Equus caballus YARS1, Tyrosine--tRNA ligase

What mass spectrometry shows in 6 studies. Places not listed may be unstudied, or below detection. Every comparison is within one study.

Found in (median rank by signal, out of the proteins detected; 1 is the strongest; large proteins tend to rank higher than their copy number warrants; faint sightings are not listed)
- myofibroblasts: #180 of 3200 (1 study)
- yolk sac fluid: #230 of 660 (1 study)
- superficial digital flexor tendon: #1300 of 4600 (1 study)
- left ventricle: #1100 of 2700 (1 study)
- common digital extensor tendon: #1300 of 3800 (1 study)
- deep digital flexor tendon: #1400 of 3900 (1 study)
- right atrium: #1300 of 3000 (1 study)
- articular cartilage: #1400 of 3000 (1 study)
- left atrium: #1500 of 2800 (2 studies, 1400 to 1500)